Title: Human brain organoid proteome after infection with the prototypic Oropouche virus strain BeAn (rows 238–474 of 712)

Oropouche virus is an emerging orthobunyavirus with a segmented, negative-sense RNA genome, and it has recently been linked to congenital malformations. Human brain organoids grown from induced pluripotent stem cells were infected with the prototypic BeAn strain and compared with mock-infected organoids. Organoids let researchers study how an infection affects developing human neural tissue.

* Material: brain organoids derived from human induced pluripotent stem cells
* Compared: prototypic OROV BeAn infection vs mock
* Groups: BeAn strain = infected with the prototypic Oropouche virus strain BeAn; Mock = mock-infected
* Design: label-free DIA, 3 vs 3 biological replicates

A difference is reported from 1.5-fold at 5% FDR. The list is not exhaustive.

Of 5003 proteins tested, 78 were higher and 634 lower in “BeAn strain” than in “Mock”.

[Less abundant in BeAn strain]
* RPL18 — 2.9×
* RPL23 — 2.9×
* CDH13 — 2.9×
* RPL23A — 2.9×
* FADS1 — 2.9×
* GABRA3 — 2.9×
* RPL10A — 2.9×
* RPL26 — 2.9×
* RPS28 — 2.8×
* YME1L1 — 2.8×
* EXT2 — 2.8×
* RPL13 — 2.8×
* COL4A6 — 2.8×
* RPL17 — 2.8×
* YTHDF3 — 2.8×
* KLHDC8B — 2.8×
* RPL4 — 2.8×
* RPS15 — 2.8×
* ELAVL3 — 2.8×
* RPL8 — 2.8×
* TMEM132A — 2.8×
* RPL7A — 2.8×
* HABP4 — 2.8×
* RRP12 — 2.8×
* RPL15 — 2.8×
* RPS21 — 2.8×
* EMX2 — 2.7×
* RPL10 — 2.7×
* PCBP4 — 2.7×
* EBNA1BP2 — 2.7×
* RPL29 — 2.7×
* IK — 2.7×
* DNASE2 — 2.7×
* RBM7 — 2.7×
* C11orf98 — 2.7×
* RPL7 — 2.7×
* DHPS — 2.7×
* TCEAL4 — 2.7×
* COA3 — 2.7×
* LSM14A — 2.6×
* NDUFB11 — 2.6×
* RPL18A — 2.6×
* DNTTIP2 — 2.6×
* ZCCHC3 — 2.6×
* CHD8 — 2.6×
* NOC2L — 2.6×
* STAU1 — 2.6×
* FAM3C — 2.6×
* HECTD1 — 2.6×
* QKI — 2.6×
* SEZ6L2 — 2.6×
* MRPL12 — 2.6×
* EIF4ENIF1 — 2.5×
* RPL5 — 2.5×
* RPL13A — 2.5×
* STX8 — 2.5×
* GRSF1 — 2.5×
* LRATD2 — 2.5×
* PPT1 — 2.5×
* SLC22A17 — 2.5×
* EXD2 — 2.5×
* KDM3B — 2.5×
* OTX2 — 2.5×
* MDK — 2.5×
* PCDHGB6 — 2.5×
* PSAP — 2.5×
* RBM42 — 2.5×
* ERF — 2.5×
* TIMM13 — 2.5×
* WASHC3 — 2.5×
* TYMS — 2.5×
* DDX5 — 2.4×
* RPL35A — 2.4×
* DDX3X — 2.4×
* RPL9 — 2.4×
* CDH11 — 2.4×
* DMRTA2 — 2.4×
* ATP2B2 — 2.4×
* RPL35 — 2.4×
* RPL30 — 2.4×
* OBSL1 — 2.4×
* RPL12 — 2.4×
* RPS27 — 2.4×
* FLRT2 — 2.4×
* RASAL2 — 2.4×
* P3H4 — 2.4×
* GPT2 — 2.4×
* KIF1A — 2.3×
* DCAF8 — 2.3×
* CLPX — 2.3×
* SPECC1 — 2.3×
* OCIAD2 — 2.3×
* OAT — 2.3×
* WDR36 — 2.3×
* PLOD1 — 2.3×
* HDLBP — 2.3×
* ECEL1 — 2.3×
* WBP2 — 2.3×
* LARP4B — 2.3×
* BCAM — 2.3×
* MRPL49 — 2.3×
* CEP250 — 2.3×
* STAU2 — 2.3×
* ERMN — 2.3×
* CSNK1E — 2.3×
* RASA4 — 2.3×
* NDRG4 — 2.3×
* ARFGAP3 — 2.3×
* PBXIP1 — 2.3×
* PREPL — 2.3×
* WDR3 — 2.2×
* GFM1 — 2.2×
* RPS17 — 2.2×
* ATP5F1D — 2.2×
* FZD3 — 2.2×
* RPS13 — 2.2×
* RPL38 — 2.2×
* MAGED2 — 2.2×
* SKP1 — 2.2×
* GPC1 — 2.2×
* CLUH — 2.2×
* ARPP19 — 2.2×
* ZNF346 — 2.2×
* SQLE — 2.2×
* SPTLC2 — 2.2×
* AGRN — 2.2×
* RRM2B — 2.2×
* RPS11 — 2.2×
* MSMO1 — 2.2×
* KNOP1 — 2.2×
* GIGYF2 — 2.2×
* SYT11 — 2.2×
* RBM5 — 2.2×
* PTPRK — 2.2×
* RPS15A — 2.2×
* RPL3 — 2.2×
* ANKHD1 — 2.2×
* INF2 — 2.2×
* RPL11 — 2.2×
* ORMDL3 — 2.2×
* P4HTM — 2.1×
* RPS4X — 2.1×
* ERCC5 — 2.1×
* RPS18 — 2.1×
* COL4A5 — 2.1×
* TRIP6 — 2.1×
* RPS23 — 2.1×
* NGDN — 2.1×
* TSEN34 — 2.1×
* RAB11FIP2 — 2.1×
* RPL14 — 2.1×
* PDCL — 2.1×
* NDE1 — 2.1×
* FBLN1 — 2.1×
* DGLUCY — 2.1×
* GOLIM4 — 2.1×
* TMEM87A — 2.1×
* RAB3B — 2.1×
* ADGRG1 — 2.1×
* SH3KBP1 — 2.1×
* CKMT1A — 2.1×
* RRP1B — 2.1×
* KIF5A — 2.1×
* BTF3 — 2.1×
* HID1 — 2.1×
* MYBBP1A — 2.1×
* CD99L2 — 2.1×
* C16orf87 — 2.1×
* PDLIM5 — 2.1×
* CCDC177 — 2.1×
* RNF25 — 2.1×
* PCM1 — 2.1×
* MTUS2 — 2.1×
* ITGA5 — 2.1×
* YTHDF1 — 2.1×
* RPS3 — 2.1×
* EDEM3 — 2.1×
* XIAP — 2×
* DHX30 — 2×
* NUFIP2 — 2×
* EGLN1 — 2×
* RPS16 — 2×
* CEP78 — 2×
* TMEM259 — 2×
* BCAR1 — 2×
* PLA2G15 — 2×
* NDUFA5 — 2×
* RSPO3 — 2×
* MTMR3 — 2×
* NDUFS8 — 2×
* RBFOX2 — 2×
* POLR2E — 2×
* TP53BP2 — 2×
* RBM28 — 2×
* NDUFA2 — 2×
* CADM3 — 2×
* BRD2 — 2×
* SURF1 — 2×
* MSI1 — 2×
* MEX3A — 2×
* ENSA — 2×
* LRRFIP1 — 2×
* YIPF6 — 2×
* ELOC — 2×
* BAG3 — 2×
* GHITM — 2×
* RSPRY1 — 2×
* CLPTM1 — 2×
* CREBBP — 2×
* MARCHF5 — 2×
* KDM4B — 2×
* AJUBA — 2×
* RPS24 — 2×
* ARMC1 — 2×
* RRS1 — 2×
* GATAD2B — 2×
* ARL6IP4 — 2×
* OXA1L — 2×
* ZFYVE27 — 2×
* BRIX1 — 2×
* RPS14 — 2×
* MTFP1 — 2×
* ANKRD17 — 2×
* PTBP3 — 2×
* CEP170B — 2×
* ARFIP2 — 2×
* KIF1B — 2×
* ELAVL1 — 2×
* SCD5 — 2×
* ODF2 — 2×
* SDK1 — 1.9×
* RSPO2 — 1.9×
* APBB1 — 1.9×
* CD81 — 1.9×
* VPS37C — 1.9×
* SCAF11 — 1.9×
* RPS6 — 1.9×